Title: TGGT1_214575 – Uncharacterized protein in Toxoplasma gondii

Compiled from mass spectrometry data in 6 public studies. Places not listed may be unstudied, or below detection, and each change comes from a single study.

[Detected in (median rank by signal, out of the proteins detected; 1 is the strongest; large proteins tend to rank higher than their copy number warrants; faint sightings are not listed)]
* cultured cells [rank 690 of 2600 (1 study)]
* tachyzoites [rank 960 of 4400 (3 studies, 720 to 1900)]

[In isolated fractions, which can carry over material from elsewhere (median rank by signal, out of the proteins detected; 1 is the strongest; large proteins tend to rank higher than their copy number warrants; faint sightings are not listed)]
* tachyzoites, ectosomes [rank 16 of 230 (1 study)]
* tachyzoites, exosomes [rank 85 of 320 (1 study)]
* tachyzoites, cytoskeleton [rank 280 of 980 (1 study)]

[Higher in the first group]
* Toxoplasma gondii GT1 tachyzoites purified from infected human foreskin fibroblast cultures; iron depletion (deferoxamine) vs control: 1.6-fold (n=3)